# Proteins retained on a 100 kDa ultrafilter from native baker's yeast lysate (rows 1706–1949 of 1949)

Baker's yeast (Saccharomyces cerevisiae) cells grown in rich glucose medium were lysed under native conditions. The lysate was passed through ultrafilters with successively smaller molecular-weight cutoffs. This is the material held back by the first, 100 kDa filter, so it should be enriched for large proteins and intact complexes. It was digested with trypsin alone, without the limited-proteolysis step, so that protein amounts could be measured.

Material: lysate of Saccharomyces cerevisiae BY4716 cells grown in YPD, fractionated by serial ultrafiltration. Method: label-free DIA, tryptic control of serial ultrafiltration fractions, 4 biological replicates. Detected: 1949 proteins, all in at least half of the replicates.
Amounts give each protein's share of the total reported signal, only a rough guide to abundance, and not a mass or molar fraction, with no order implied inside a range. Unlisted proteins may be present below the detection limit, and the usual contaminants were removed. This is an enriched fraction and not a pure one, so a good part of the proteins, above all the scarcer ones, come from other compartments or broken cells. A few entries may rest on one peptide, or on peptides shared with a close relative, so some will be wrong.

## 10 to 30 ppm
symbol,protein id,usual location
ATG13,Q06628,cytoplasm and preautophagosomal structure
ATG8,P38182,cytoplasmic vesicle and cvt vesicle membrane
AZF1,P41696,nucleus and cytoplasm
BIR1,P47134,
BOI1,P38041,bud and bud neck
CDC73,Q06697,nucleus and nucleoplasm
COA4,Q05809,mitochondrion
DAD4,P69851,nucleus and cytoplasm
DBP6,P53734,nucleus and nucleolus
DJP1,P40564,cytoplasm
ENA1/ENA2/ENA5,P13587,cell membrane
ERV1,P27882,mitochondrion
FES1,P38260,cytoplasm
GGA1,Q06336,Golgi
GIN4,Q12263,cytoplasm and bud neck
GUP1,P53154,cell membrane and endoplasmic reticulum
HEH2,Q03281,nucleus
HEM14,P40012,mitochondrion
HEM4,P06174,
IES5,P40060,nucleus
INO80,P53115,nucleus
ISA2,Q12425,mitochondrion
ISW1,P38144,nucleus
KIN1,P13185,cytoplasm and cell membrane
LRP1,P38801,nucleus
MCM3,P24279,nucleus
MKS1,P34072,nucleus
MRPL13,Q02204,mitochondrion
NAF1,P53919,nucleus
PAL1,Q05518,cell membrane
PBS2,P08018,cytoplasm
PUF2,Q12221,cytoplasm
PUF4,P25339,
QCR6,P00127,mitochondrion
RBA50,Q04418,cytoplasm
RPC31,P17890,nucleus
RRP17,Q04031,nucleus and nucleolus
RUP1,Q12242,cytoplasm and nucleus
SEC13,Q04491,cytoplasmic vesicle and copii-coated vesicle membrane
SFT2,P38166,Golgi
SIN3,P22579,nucleus
SLG1,P54867,cell membrane
SRB6,P32570,nucleus
STE18,P18852,membrane
SWC4,P53201,nucleus
TDA11,P38854,cytoplasm
TFC7,Q12415,nucleus
TPO3,Q06451,cell membrane
TSA2,Q04120,cytoplasm
VFA1,P40080,cytoplasm and endosome
YHR097C,P38809,cytoplasm and nucleus
YLR363W-A,Q3E747,nucleus
YOS1,Q3E834,endoplasmic reticulum and Golgi

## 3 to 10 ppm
symbol,accession,usual location
ABZ2,Q03266,cytoplasm
ACK1,Q07622,
AIR2,Q12476,nucleus
ALY1,P36117,cytoplasm
ARP5,P53946,nucleus
ASG1,P40467,nucleus
ASK10,P48361,cytoplasm
ATG21,Q02887,cytoplasm and vacuole
ATG26,Q06321,cytoplasm and membrane
ATP14,Q12349,mitochondrion
AUR1,P36107,Golgi
BAP2,P38084,cell membrane
BCD1,P38772,nucleus
BEM3,P32873,cytoplasm
BNI4,P53858,
BOL3,P39724,mitochondrion
BUD4,P47136,bud neck
BUL2,Q03758,cytoplasm
CAB4,P53332,cytoplasm and nucleus
CBK1,P53894,
CCW12,Q12127,secreted and cell wall
CDC12,P32468,membrane and bud neck
CDC34,P14682,cytoplasm and nucleus
COX4,P04037,mitochondrion
CPR2,P23285,secreted
CUP2,P15315,nucleus
CUS2,P53830,
CYR1,P08678,
DAL81,P21657,nucleus
DBP1,P24784,cytoplasm
DNF1,P32660,cell membrane and endosome membrane
DRS2,P39524,Golgi and endosome membrane
ECM21,P38167,cytoplasm
EMC10,Q12025,endoplasmic reticulum
EMP70,P32802,endosome membrane and vacuole
ENB1,Q08299,endosome membrane
ENP2,P48234,nucleus and nucleolus
ERG3,P32353,endoplasmic reticulum
ERG4,P25340,endoplasmic reticulum
ERV46,P39727,endoplasmic reticulum and Golgi
ESF2,P53743,nucleus and nucleolus
EXG2,P52911,cell membrane
FAR1,P21268,
FCP1,Q03254,nucleus
FLC3,P53121,endoplasmic reticulum
FOL2,P51601,
FPS1,P23900,membrane
FSH2,Q05015,cytoplasm
GCD1,P09032,cytoplasm and cytosol
GCG1,P32656,cytoplasm and nucleus
GCY1,P14065,cytoplasm
GDB1,Q06625,mitochondrion and cytoplasm
GET1,P53192,endoplasmic reticulum and Golgi
GLN3,P18494,nucleus
GLY1,P37303,
GYL1,Q04322,cytoplasm and bud
GZF3,P42944,nucleus
HAP2,P06774,nucleus
HBS1,P32769,cytoplasm
HCA4,P20448,nucleus and nucleolus
HOM3,P10869,
HOS4,P40480,
IES1,P43579,nucleus
IES3,Q12345,nucleus
IKI3,Q06706,cytoplasm and nucleus
INP52,P50942,cytoplasm and cytoskeleton
IOC2,Q12072,nucleus
ISD11,Q6Q560,mitochondrion
ISW2,Q08773,nucleus
IXR1,P33417,nucleus
JAC1,P53193,mitochondrion
KEX1,P09620,Golgi
KRE33,P53914,nucleus and nucleolus
LSM12,P38828,cytoplasm and nucleus
MAD1,P40957,nucleus
MCR1,P36060,mitochondrion
MED2,Q12124,nucleus
MET4,P32389,nucleus
MHF2,Q3E829,
MKT1,P40850,cytoplasm and cytosol
MMR1,Q06324,bud tip and bud neck
MOB1,P40484,cytoplasm and nucleus
MPP6,P53725,nucleus
MRC1,P25588,nucleus
MRPL44,P19956,mitochondrion
MSC1,Q03104,
MSH6,Q03834,nucleus
MSN4,P33749,cytoplasm and nucleus
NAS6,P50086,
NGR1,P32831,
NMA1,Q06178,cytoplasm and nucleus
NOP14,Q99207,nucleus and nucleolus
NOP19,P53317,nucleus and nucleolus
NPL4,P33755,cytoplasm and perinuclear region
NUP188,P52593,nucleus and nuclear pore complex
ORC4,P54791,nucleus
OSH2,Q12451,cell membrane and endoplasmic reticulum
OTU2,P38747,
PDC2,P32896,
PEP5,P12868,vacuole
PEX13,P80667,peroxisome
PHO4,P07270,cytoplasm and nucleus
PIB1,Q06651,endosome membrane and vacuole
PIK1,P39104,nucleus and Golgi
POL12,P38121,nucleus
PRP43,P53131,nucleus
PTI1,P39927,nucleus
PYK2,P52489,
QNS1,P38795,
RAD52,P06778,nucleus
RBG1,P39729,cytoplasm
RCR1,P38212,endoplasmic reticulum
RHO4,Q00246,cell membrane
RPF1,P38805,nucleus and nucleolus
RPF2,P36160,nucleus and nucleolus
RPN5,Q12250,
RQT4,P36119,cytoplasm and cytosol
RRF1,P38771,mitochondrion
RRP8,P38961,nucleus and nucleolus
RRP9,Q06506,nucleus and nucleolus
RRT14,P40470,nucleus and nucleolus
RSC30,P38781,nucleus
RSC9,Q03124,nucleus
RTS1,P38903,cytoplasm and nucleus
RTT106,P40161,nucleus and chromosome
SAP30,P38429,nucleus
SCP1,Q08873,cytoplasm and cytoskeleton
SDS24,P38314,cytoplasm
SDS3,P40505,nucleus
SEC3,P33332,
SGF73,P53165,nucleus and cytoplasm
SIR4,P11978,nucleus
SMX3,P54999,nucleus and cytoplasm
SNF5,P18480,nucleus
SNT1,P25357,nucleus
SNU66,Q12420,nucleus
SPO14,P36126,
SPT16,P32558,nucleus and chromosome
SPT2,P06843,nucleus
STE50,P25344,
SYT1,Q06836,cytoplasm
TAF4,P50105,nucleus
TAF5,P38129,nucleus
TIP1,P27654,secreted and cell wall
TIS11,P47977,nucleus and cytoplasm
TOM6,P33448,mitochondrion
TOS7,Q08157,vacuole and cell membrane
TRM10,Q12400,cytoplasm and nucleus
TSR2,Q06672,cytoplasm and nucleus
TY1A-LR4,P0C2I8,cytoplasm
UBP15,P50101,cytoplasm and cytosol
UBP2,Q01476,
URA4,P20051,
UTP22,P53254,nucleus and nucleolus
UTP25,P40498,nucleus and nucleolus
UTP7,P40055,nucleus and nucleolus
VPS17,P32913,endomembrane system
VPS29,P38759,
VPS51,P36116,Golgi and endosome membrane
WHI5,Q12416,cytoplasm and nucleus
YAH1,Q12184,mitochondrion
YAP3,P38749,cytoplasm and nucleus
YCK2,P23292,cell membrane
YER156C,P40093,
YHI9,P38765,
YHR122W,P38829,
YIL161W,P40449,
YJL049W,P47048,
YJL068C,P40363,cytoplasm
YKR070W,P36151,mitochondrion
YME1,P32795,mitochondrion
YOL057W,Q08225,cytoplasm
YOR1,P53049,cell membrane
YPK9,Q12697,vacuole
YPL150W,Q12152,
ZDS2,P54786,

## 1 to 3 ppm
gene name,accession,usual location
KIN4,Q01919,
LGE1,Q02796,nucleus
MED8,P38304,nucleus
MKK1,P32490,
MLP2,P40457,nucleus and cytoplasm
NAM7,P30771,cytoplasm
PDR1,P12383,nucleus
PDR15,Q04182,membrane
PKH2,Q12236,nucleus and cytoplasm
SKI2,P35207,cytoplasm
TOF2,Q02208,nucleus
YOR283W,Q12040,cytoplasm and nucleus
YPK1,P12688,cytoplasm and cell membrane
ZRG8,P40021,cytoplasm and bud

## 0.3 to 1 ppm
gene,accession
PPX1,P38698